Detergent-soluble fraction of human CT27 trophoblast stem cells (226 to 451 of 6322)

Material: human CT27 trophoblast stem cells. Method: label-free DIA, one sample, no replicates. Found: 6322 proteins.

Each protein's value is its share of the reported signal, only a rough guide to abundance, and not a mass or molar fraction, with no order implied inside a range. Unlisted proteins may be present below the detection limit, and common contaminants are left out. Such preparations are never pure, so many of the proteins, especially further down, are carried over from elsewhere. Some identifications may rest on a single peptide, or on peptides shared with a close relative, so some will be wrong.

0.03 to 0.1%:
Broad substrate specificity ATP-binding cassette transporter ABCG2 (ABCG2) [Q9UNQ0]  known location: cell membrane and apical cell membrane
Acetyl-CoA acetyltransferase, mitochondrial (ACAT1) [P24752]  known location: mitochondrion
Long-chain-fatty-acid--CoA ligase 1 (ACSL1) [P33121]  known location: mitochondrion and peroxisome
Fatty acid CoA ligase Acsl3 (ACSL3) [O95573]  known location: mitochondrion and peroxisome
Actin-related protein 2 (ACTR2) [P61160]  known location: cytoplasm and cytoskeleton
Adenosylhomocysteinase (AHCY) [P23526]  known location: cytoplasm and melanosome
Adenylate kinase 2, mitochondrial (AK2) [P54819]  known location: mitochondrion
A-kinase anchor protein 12 (AKAP12) [Q02952]  known location: cytoplasm and cell cortex
Delta-1-pyrroline-5-carboxylate synthase (ALDH18A1) [P54886]  known location: mitochondrion
THO complex subunit 4 (ALYREF) [Q86V81]  known location: nucleus and cytoplasm
ADP-ribosylation factor 1 (ARF1) [P84077]  known location: Golgi and synapse
ADP-ribosylation factor-like protein 6-interacting protein 1 (ARL6IP1) [Q15041]  known location: endomembrane system and endoplasmic reticulum
PRA1 family protein 3 (ARL6IP5) [O75915]  known location: endoplasmic reticulum and cell membrane
ATPase family AAA domain-containing protein 3B (ATAD3B) [Q5T9A4]  known location: mitochondrion
Bifunctional purine biosynthesis protein ATIC (ATIC) [P31939]  known location: cytoplasm and cytosol
Sarcoplasmic/endoplasmic reticulum calcium ATPase 2 (ATP2A2) [P16615]  known location: endoplasmic reticulum and sarcoplasmic reticulum membrane
ATP synthase F(1) complex subunit gamma, mitochondrial (ATP5F1C) [P36542]  known location: mitochondrion
ATP synthase F(0) complex subunit f, mitochondrial (ATP5MF) [P56134]  known location: mitochondrion
ATP synthase peripheral stalk subunit b, mitochondrial (ATP5PB) [P24539]  known location: mitochondrion
Adenylyl cyclase-associated protein 1 (CAP1) [Q01518]  known location: cell membrane
F-actin-capping protein subunit alpha-1 (CAPZA1) [P52907]  known location: cytoplasm and cytoskeleton
F-actin-capping protein subunit beta (CAPZB) [P47756]  known location: cytoplasm and cytoskeleton
Chromobox protein homolog 3 (CBX3) [Q13185]  known location: nucleus
Cell cycle and apoptosis regulator protein 2 (CCAR2) [Q8N163]  known location: nucleus and cytoplasm
T-complex protein 1 subunit beta (CCT2) [P78371]  known location: cytoplasm
T-complex protein 1 subunit delta (CCT4) [P50991]  known location: cytoplasm and melanosome
T-complex protein 1 subunit zeta (CCT6A) [P40227]  known location: cytoplasm
T-complex protein 1 subunit theta (CCT8) [P50990]  known location: cytoplasm and cytoskeleton
CD81 antigen (CD81) [P60033]  known location: cell membrane and basolateral cell membrane
CD9 antigen (CD9) [P21926]  known location: cell membrane and membrane
Cell division control protein 42 homolog (CDC42) [P60953]  known location: cell membrane and cytoplasm
CDGSH iron-sulfur domain-containing protein 2 (CISD2) [Q8N5K1]  known location: endoplasmic reticulum and mitochondrion
Clathrin heavy chain 1 (CLTC) [Q00610]  known location: cytoplasmic vesicle membrane and membrane
Calponin-2 (CNN2) [Q99439]
Protein canopy homolog 2 (CNPY2) [Q9Y2B0]  known location: endoplasmic reticulum
Coronin-1C (CORO1C) [Q9ULV4]  known location: cell membrane and cell projection
Cytochrome c oxidase copper chaperone (COX17) [Q14061]  known location: mitochondrion and cytoplasm
Cytochrome c oxidase subunit 6B1 (COX6B1) [P14854]  known location: mitochondrion
Cytochrome c oxidase subunit 6C (COX6C) [P09669]  known location: mitochondrion
Exportin-2 (CSE1L) [P55060]  known location: cytoplasm and nucleus
Catenin delta-1 (CTNND1) [O60716]  known location: cell junction and adherens junction
Src substrate cortactin (CTTN) [Q14247]  known location: cytoplasm and cytoskeleton
Cytochrome b5 (CYB5A) [P00167]  known location: endoplasmic reticulum and microsome membrane
NADH-cytochrome b5 reductase 3 (CYB5R3) [P00387]  known location: endoplasmic reticulum and mitochondrion
Cytochrome c1, heme protein, mitochondrial (CYC1) [P08574]  known location: mitochondrion
Dolichyl-diphosphooligosaccharide--protein glycosyltransferase subunit DAD1 (DAD1) [P61803]  known location: endoplasmic reticulum
Probable ATP-dependent RNA helicase DDX17 (DDX17) [Q92841]  known location: nucleus and nucleolus
Spliceosome RNA helicase DDX39B (DDX39B) [Q13838]  known location: nucleus and cytoplasm
Probable ATP-dependent RNA helicase DDX46 (DDX46) [Q7L014]  known location: nucleus and cajal body
7-dehydrocholesterol reductase (DHCR7) [Q9UBM7]  known location: endoplasmic reticulum
Dihydrolipoyl dehydrogenase, mitochondrial (DLD) [P09622]  known location: mitochondrion and nucleus
Dihydrolipoyllysine-residue succinyltransferase component of 2-oxoglutarate dehydrogenase complex, mitochondrial (DLST) [P36957]  known location: mitochondrion and nucleus
DnaJ homolog subfamily B member 11 (DNAJB11) [Q9UBS4]  known location: endoplasmic reticulum
Desmoglein-2 (DSG2) [Q14126]  known location: cell membrane and cell junction
Dynein light chain 1, cytoplasmic (DYNLL1) [P63167]  known location: cytoplasm and cytoskeleton
Elongation factor 1-delta (EEF1D) [P29692]  known location: nucleus
Elongation factor 1-gamma (EEF1G) [P26641]
Epithelial cell adhesion molecule (EPCAM) [P16422]  known location: lateral cell membrane and cell junction
Epiplakin (EPPK1) [P58107]  known location: cytoplasm and cytoskeleton
Enhancer of rudimentary homolog (ERH) [P84090]  known location: nucleus
Endoplasmic reticulum resident protein 44 (ERP44) [Q9BS26]  known location: endoplasmic reticulum
Extended synaptotagmin-1 (ESYT1) [Q9BSJ8]  known location: endoplasmic reticulum and cell membrane
Fatty acid-binding protein 5 (FABP5) [Q01469]  known location: cytoplasm and nucleus
Protein FAM3C (FAM3C) [Q92520]  known location: secreted and cytoplasmic vesicle
Fatty acid synthase (FASN) [P49327]  known location: cytoplasm and melanosome
Squalene synthase (FDFT1) [P37268]  known location: endoplasmic reticulum
Fumarate hydratase, mitochondrial (FH) [P07954]  known location: mitochondrion and cytoplasm
Peptidyl-prolyl cis-trans isomerase FKBP2 (FKBP2) [P26885]  known location: endoplasmic reticulum
Filamin-C (FLNC) [Q14315]  known location: cytoplasm and membrane
Folate receptor alpha (FOLR1) [P15328]  known location: cell membrane and apical cell membrane
Ras GTPase-activating protein-binding protein 1 (G3BP1) [Q13283]  known location: cytoplasm and cytosol
Glycine cleavage system H protein, mitochondrial (GCSH) [P23434]  known location: mitochondrion
Glutaredoxin-related protein 5, mitochondrial (GLRX5) [Q86SX6]  known location: mitochondrion
Glutamate dehydrogenase 1, mitochondrial (GLUD1) [P00367]  known location: mitochondrion and endoplasmic reticulum
Guanine nucleotide-binding protein G(I)/G(S)/G(T) subunit beta-1 (GNB1) [P62873]
Glutathione S-transferase kappa 1 (GSTK1) [Q9Y2Q3]  known location: peroxisome
Glutathione S-transferase P (GSTP1) [P09211]  known location: cytoplasm and mitochondrion
Beta-hexosaminidase subunit beta (HEXB) [P07686]  known location: lysosome and cytoplasmic vesicle
Hexokinase-1 (HK1) [P19367]  known location: mitochondrion and cytoplasm
Signal peptide peptidase (HM13) [Q8TCT9]  known location: endoplasmic reticulum and membrane
Heterogeneous nuclear ribonucleoprotein A3 (HNRNPA3) [P51991]  known location: nucleus
3-hydroxyacyl-CoA dehydrogenase type-2 (HSD17B10) [Q99714]  known location: mitochondrion
3 beta-hydroxysteroid dehydrogenase/Delta 5-->4-isomerase type 1 (HSD3B1) [P14060]  known location: endoplasmic reticulum and mitochondrion
Heat shock 70 kDa protein 1-like (HSPA1L) [P34931]
Heat shock-related 70 kDa protein 2 (HSPA2) [P54652]  known location: cytoplasm and cytoskeleton
Heat shock 70 kDa protein 4 (HSPA4) [P34932]  known location: cytoplasm
Heat shock 70 kDa protein 6 (HSPA6) [P17066]
Heat shock protein beta-1 (HSPB1) [P04792]  known location: cytoplasm and nucleus
Hypoxia up-regulated protein 1 (HYOU1) [Q9Y4L1]  known location: endoplasmic reticulum
Isocitrate dehydrogenase [NADP], mitochondrial (IDH2) [P48735]  known location: mitochondrion
Isocitrate dehydrogenase [NAD] subunit alpha, mitochondrial (IDH3A) [P50213]  known location: mitochondrion
Insulin-like growth factor 2 mRNA-binding protein 1 (IGF2BP1) [Q9NZI8]  known location: nucleus and cytoplasm
Interleukin enhancer-binding factor 3 (ILF3) [Q12906]  known location: nucleus and nucleolus
MICOS complex subunit MIC60 (IMMT) [Q16891]  known location: mitochondrion
Ras GTPase-activating-like protein IQGAP1 (IQGAP1) [P46940]  known location: cell membrane and nucleus
Integrin alpha-6 (ITGA6) [P23229]  known location: cell membrane
Far upstream element-binding protein 2 (KHSRP) [Q92945]  known location: nucleus and cytoplasm
Importin subunit alpha-1 (KPNA2) [P52292]  known location: cytoplasm and nucleus
Laminin subunit beta-1 (LAMB1) [P07942]  known location: secreted and extracellular space
Laminin subunit gamma-1 (LAMC1) [P11047]  known location: secreted and extracellular space
Lysosome-associated membrane glycoprotein 1 (LAMP1) [P11279]  known location: lysosome and endosome membrane
Mitochondrial proton/calcium exchanger protein (LETM1) [O95202]  known location: mitochondrion
LIM domain and actin-binding protein 1 (LIMA1) [Q9UHB6]  known location: cytoplasm and cell junction
Protein lin-28 homolog A (LIN28A) [Q9H9Z2]  known location: cytoplasm and rough endoplasmic reticulum
Prelamin-A/C (LMNA) [P02545]  known location: nucleus and nucleoplasm
Alpha-2-macroglobulin receptor-associated protein (LRPAP1) [P30533]  known location: rough endoplasmic reticulum lumen and endoplasmic reticulum
Mesencephalic astrocyte-derived neurotrophic factor (MANF) [P55145]  known location: secreted and endoplasmic reticulum
Matrin-3 (MATR3) [P43243]  known location: nucleus
Malate dehydrogenase, cytoplasmic (MDH1) [P40925]  known location: cytoplasm and cytosol
Bifunctional methylenetetrahydrofolate dehydrogenase/cyclohydrolase, mitochondrial (MTHFD2) [P13995]  known location: mitochondrion
Myosin light chain 1/3, skeletal muscle isoform (MYL1) [P05976]
Myosin regulatory light chain 12B (MYL12B/MYL12A) [O14950]
Myoferlin (MYOF) [Q9NZM1]  known location: cell membrane and nucleus
Nascent polypeptide-associated complex subunit alpha, muscle-specific form (NACA) [E9PAV3]  known location: cytoplasm and nucleus
Acyl carrier protein, mitochondrial (NDUFAB1) [O14561]  known location: mitochondrion
NADH dehydrogenase [ubiquinone] flavoprotein 2, mitochondrial (NDUFV2) [P19404]  known location: mitochondrion
Na(+)/H(+) exchange regulatory cofactor NHE-RF1 (NHERF1) [O14745]  known location: cytoplasm and apical cell membrane
NPC intracellular cholesterol transporter 2 (NPC2) [P61916]  known location: secreted and endoplasmic reticulum
Ornithine aminotransferase, mitochondrial (OAT) [P04181]  known location: mitochondrion
Oligosaccharyltransferase complex subunit OSTC (OSTC) [Q9NRP0]  known location: endoplasmic reticulum and membrane
Polyadenylate-binding protein 1 (PABPC1) [P11940]  known location: cytoplasm and stress granule
Proliferating cell nuclear antigen (PCNA) [P12004]  known location: nucleus
Phosphoglycerate kinase 1 (PGK1) [P00558]  known location: cytoplasm and cytosol
Membrane-associated progesterone receptor component 1 (PGRMC1) [O00264]  known location: microsome membrane and smooth endoplasmic reticulum membrane
Plastin-3 (PLS3) [P13797]  known location: cytoplasm
NADPH--cytochrome P450 reductase (POR) [P16435]  known location: endoplasmic reticulum
Palmitoyl-protein thioesterase 1 (PPT1) [P50897]  known location: lysosome and secreted
Polypyrimidine tract-binding protein 1 (PTBP1) [P26599]  known location: nucleus
Small ribosomal subunit protein mS39 (PTCD3) [Q96EY7]  known location: mitochondrion
Prostaglandin E synthase (PTGES) [O14684]  known location: membrane and cytoplasm
Prostaglandin E synthase 3 (PTGES3) [Q15185]  known location: cytoplasm
Ras-related protein Rab-11B (RAB11B) [Q15907]  known location: recycling endosome membrane and cytoplasmic vesicle
Ras-related protein Rab-14 (RAB14) [P61106]  known location: recycling endosome and early endosome membrane
Ras-related protein Rab-18 (RAB18) [Q9NP72]  known location: endoplasmic reticulum and Golgi
Ras-related protein Rab-1B (RAB1B) [Q9H0U4]  known location: cytoplasm and membrane
Ras-related protein Rab-2A (RAB2A) [P61019]  known location: endoplasmic reticulum and melanosome
Ras-related protein Rab-5C (RAB5C) [P51148]  known location: cell membrane and early endosome membrane
Ras-related protein Rab-6A (RAB6A) [P20340]  known location: Golgi and cytoplasmic vesicle
Ras-related protein Rab-8A (RAB8A) [P61006]  known location: cell membrane and Golgi
Ras-related C3 botulinum toxin substrate 1 (RAC1) [P63000]  known location: cell membrane and melanosome
Small ribosomal subunit protein RACK1 (RACK1) [P63244]  known location: cell membrane and cytoplasm
GTP-binding nuclear protein Ran (RAN) [P62826]  known location: nucleus and cytoplasm
Histone-binding protein RBBP4 (RBBP4) [Q09028]  known location: nucleus and chromosome
Transforming protein RhoA (RHOA) [P61586]  known location: cell membrane and cytoplasm
Large ribosomal subunit protein uL16 (RPL10) [P27635]  known location: cytoplasm
Large ribosomal subunit protein uL5 (RPL11) [P62913]  known location: nucleus and nucleolus
Large ribosomal subunit protein uL13 (RPL13A) [P40429]  known location: cytoplasm
Large ribosomal subunit protein uL22 (RPL17) [P18621]  known location: cytoplasm
Large ribosomal subunit protein eL19 (RPL19) [P84098]  known location: cytoplasm
Large ribosomal subunit protein eL21 (RPL21) [P46778]  known location: cytoplasm and cytosol
Large ribosomal subunit protein eL22 (RPL22) [P35268]  known location: cytoplasm
Large ribosomal subunit protein uL14 (RPL23) [P62829]  known location: cytoplasm
Large ribosomal subunit protein eL27 (RPL27) [P61353]  known location: cytoplasm and cytosol
Large ribosomal subunit protein uL15 (RPL27A) [P46776]  known location: cytoplasm
Large ribosomal subunit protein uL3 (RPL3) [P39023]  known location: nucleus and nucleolus
Large ribosomal subunit protein eL33 (RPL35A) [P18077]  known location: cytoplasm
Large ribosomal subunit protein uL6 (RPL9) [P32969]  known location: cytoplasm
Large ribosomal subunit protein uL10 (RPLP0) [P05388]  known location: nucleus and cytoplasm
Small ribosomal subunit protein eS10 (RPS10) [P46783]  known location: cytoplasm and nucleus
Small ribosomal subunit protein uS17 (RPS11) [P62280]  known location: cytoplasm and nucleus
Small ribosomal subunit protein uS11 (RPS14) [P62263]  known location: cytoplasm and nucleus
Small ribosomal subunit protein uS19 (RPS15) [P62841]  known location: cytoplasm
Small ribosomal subunit protein uS8 (RPS15A) [P62244]  known location: cytoplasm and nucleus
Small ribosomal subunit protein uS9 (RPS16) [P62249]  known location: cytoplasm and nucleus
Small ribosomal subunit protein eS17 (RPS17) [P08708]  known location: cytoplasm and nucleus
Small ribosomal subunit protein eS27 (RPS27) [P42677]  known location: cytoplasm and nucleus
Small ribosomal subunit protein eS4, X isoform (RPS4X) [P62701]  known location: cytoplasm and nucleus
Small ribosomal subunit protein eS6 (RPS6) [P62753]  known location: cytoplasm and nucleus
Small ribosomal subunit protein uS4 (RPS9) [P46781]  known location: cytoplasm and nucleus
Protein S100-A11 (S100A11) [P31949]  known location: cytoplasm and nucleus
SAP domain-containing ribonucleoprotein (SARNP) [P82979]  known location: nucleus
Secretory carrier-associated membrane protein 2 (SCAMP2) [O15127]  known location: Golgi and recycling endosome membrane
Stromal cell-derived factor 2-like protein 1 (SDF2L1) [Q9HCN8]  known location: endoplasmic reticulum
Vesicle-trafficking protein SEC22b (SEC22B) [O75396]  known location: endoplasmic reticulum and Golgi
SERPINE1 mRNA-binding protein 1 (SERBP1) [Q8NC51]  known location: cytoplasm and nucleus
Serpin H1 (SERPINH1) [P50454]  known location: endoplasmic reticulum
Splicing factor 3B subunit 2 (SF3B2) [Q13435]  known location: nucleus
Serine hydroxymethyltransferase, mitochondrial (SHMT2) [P34897]  known location: mitochondrion and cytoplasm
Monocarboxylate transporter 1 (SLC16A1) [P53985]  known location: cell membrane and basolateral cell membrane
Excitatory amino acid transporter 1 (SLC1A3) [P43003]  known location: cell membrane
Neutral amino acid transporter B(0) (SLC1A5) [Q15758]  known location: cell membrane and melanosome
ADP/ATP translocase 1 (SLC25A4) [P12235]  known location: mitochondrion and membrane
Choline transporter-like protein 2 (SLC44A2) [Q8IWA5]  known location: cell membrane and mitochondrion
Large neutral amino acids transporter small subunit 1 (SLC7A5) [Q01650]  known location: apical cell membrane and cell membrane
Staphylococcal nuclease domain-containing protein 1 (SND1) [Q7KZF4]  known location: cytoplasm and nucleus
U1 small nuclear ribonucleoprotein 70 kDa (SNRNP70) [P08621]  known location: nucleus and nucleoplasm
Small nuclear ribonucleoprotein Sm D2 (SNRPD2) [P62316]  known location: cytoplasm and cytosol
Beta-2-syntrophin (SNTB2) [Q13425]  known location: membrane and cytoplasmic vesicle
NHP2-like protein 1 (SNU13) [P55769]  known location: nucleus and nucleolus
Superoxide dismutase [Cu-Zn] (SOD1) [P00441]  known location: cytoplasm and nucleus
Spectrin beta chain, non-erythrocytic 1 (SPTBN1) [Q01082]  known location: cytoplasm and cytoskeleton
Signal recognition particle 9 kDa protein (SRP9) [P49458]  known location: cytoplasm
Serine/arginine-rich splicing factor 1 (SRSF1) [Q07955]  known location: cytoplasm and nucleus
Serine/arginine-rich splicing factor 2 (SRSF2) [Q01130]  known location: nucleus and nucleoplasm
Serine/arginine-rich splicing factor 7 (SRSF7) [Q16629]  known location: nucleus and cytoplasm
Serine/arginine-rich splicing factor 8 (SRSF8) [Q9BRL6]  known location: nucleus
Single-stranded DNA-binding protein, mitochondrial (SSBP1) [Q04837]  known location: mitochondrion
Translocon-associated protein subunit gamma (SSR3) [Q9UNL2]  known location: endoplasmic reticulum
Stathmin (STMN1) [P16949]  known location: cytoplasm and cytoskeleton
Syntaxin-7 (STX7) [O15400]  known location: early endosome membrane
Heterogeneous nuclear ribonucleoprotein Q (SYNCRIP) [O60506]  known location: cytoplasm and microsome
Tumor-associated calcium signal transducer 2 (TACSTD2) [P09758]  known location: membrane
Transaldolase (TALDO1) [P37837]  known location: nucleus and cytoplasm
Transferrin receptor protein 1 (TFRC) [P02786]  known location: cell membrane and melanosome
Tight junction protein 2 (TJP2) [Q9UDY2]  known location: cell junction and adherens junction
Transketolase (TKT) [P29401]
Transmembrane emp24 domain-containing protein 10 (TMED10) [P49755]  known location: endoplasmic reticulum and Golgi
Transmembrane protein 205 (TMEM205) [Q6UW68]  known location: membrane
Thymosin beta-4 (TMSB4X) [P62328]  known location: cytoplasm and cytoskeleton
Thioredoxin-related transmembrane protein 1 (TMX1) [Q9H3N1]  known location: endoplasmic reticulum and mitochondrion
Triosephosphate isomerase (TPI1) [P60174]  known location: cytoplasm
Tropomyosin alpha-3 chain (TPM3) [P06753]  known location: cytoplasm and cytoskeleton
Tubulin beta-2B chain (TUBB2B) [Q9BVA1]  known location: cytoplasm and cytoskeleton
Splicing factor U2AF 35 kDa subunit (U2AF1) [Q01081]  known location: nucleus
Cytochrome b-c1 complex subunit 7 (UQCRB) [P14927]  known location: mitochondrion
Cytochrome b-c1 complex subunit 1, mitochondrial (UQCRC1) [P31930]  known location: mitochondrion
Cytochrome b-c1 complex subunit 2, mitochondrial (UQCRC2) [P22695]  known location: mitochondrion
Cytochrome b-c1 complex subunit Rieske, mitochondrial (UQCRFS1) [P47985]  known location: mitochondrion
Cytochrome b-c1 complex subunit 6, mitochondrial (UQCRH) [P07919]  known location: mitochondrion
Vesicle-associated membrane protein 8 (VAMP8) [Q9BV40]  known location: lysosome and early endosome membrane
Vesicle-associated membrane protein-associated protein A (VAPA) [Q9P0L0]  known location: endoplasmic reticulum and cell membrane
Vesicle-associated membrane protein-associated protein B/C (VAPB) [O95292]  known location: endoplasmic reticulum
Non-selective voltage-gated ion channel VDAC2 (VDAC2) [P45880]  known location: mitochondrion and membrane
X-ray repair cross-complementing protein 5 (XRCC5) [P13010]  known location: nucleus and nucleolus
X-ray repair cross-complementing protein 6 (XRCC6) [P12956]  known location: nucleus and chromosome
14-3-3 protein gamma (YWHAG) [P61981]  known location: cytoplasm and cytosol